ER membrane protein complex subunit 10 (LOC100796511), Glycine max

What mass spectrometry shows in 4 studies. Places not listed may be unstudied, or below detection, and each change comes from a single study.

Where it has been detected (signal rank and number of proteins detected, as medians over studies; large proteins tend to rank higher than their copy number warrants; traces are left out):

* radicle: #1400 of 3100 (1 study)
* alternative protein food: #2100 of 4300 (1 study)
* root: #2900 of 5500 (1 study)
* leaf: #4100 of 7200 (1 study)